== Drosophila melanogaster T-complex protein 1 subunit delta (CCT4) [Q9VK69] ==

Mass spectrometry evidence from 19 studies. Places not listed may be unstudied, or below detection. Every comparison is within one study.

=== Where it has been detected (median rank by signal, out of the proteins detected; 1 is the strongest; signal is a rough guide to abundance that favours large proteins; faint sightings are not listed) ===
• embryo; rank 42 of 1600 (1 study)
• testis; rank 200 of 5700 (1 study)
• S2 cells (Drosophila melanogaster with Cricket paralysis virus); rank 120 of 1400 (1 study)
• S2 cells; rank 130 of 1400 (1 study)
• larva; rank 750 of 5100 (2 studies, 630 to 870)
• trachea; rank 280 of 700 (1 study)
• prepupa; rank 890 of 6900 (1 study)
• head; rank 810 of 5300 (3 studies, 640 to 1200)
• flight muscle; rank 680 of 2200 (1 study)
• midgut; rank 660 of 1400 (3 studies, 550 to 710)

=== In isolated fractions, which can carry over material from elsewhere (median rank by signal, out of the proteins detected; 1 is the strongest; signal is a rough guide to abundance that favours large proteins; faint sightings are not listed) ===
• L2-4 cells, membranes; rank 200 of 3900 (1 study)
• L2-4 cells, cytoplasm; rank 220 of 3300 (1 study)
• L2-4 cells, soluble nuclear extract; rank 250 of 3800 (1 study)
• L2-4 cells, chromatin; rank 350 of 3400 (1 study)
• brain, mitochondria; rank 420 of 2000 (1 study)
• L2-4 cells, final pellet; rank 680 of 3300 (1 study)
• Kc167 cells, nucleus; rank 730 of 3600 (1 study)

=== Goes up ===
• P. entomophila infection (16 h) vs uninfected, in dissected guts of adult female Drosophila melanogaster: 1.7× (n=5)

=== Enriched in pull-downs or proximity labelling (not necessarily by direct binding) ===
• Golgi Mgat2-TurboID vs cytosolic V5-TurboID labeling, in NeutrAvidin pull-downs of biotinylated proteins from fat body of Drosophila melanogaster larvae 6 h after wing imaginal disc ablation: 2.1× (n=3)
• Golgi Mgat2-TurboID vs lacZ without TurboID, in NeutrAvidin pull-downs of biotinylated proteins from fat body of Drosophila melanogaster larvae 6 h after wing imaginal disc ablation: 3× (n=3)
• anti-dCoREST pull-down vs IgG control, in anti-dCoREST pull-downs from nuclear extracts of Drosophila melanogaster S2 cells: 15× (n=4)

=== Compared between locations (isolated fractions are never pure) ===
• jump muscle vs flight muscle, in Drosophila melanogaster: 1.8× higher (n=2)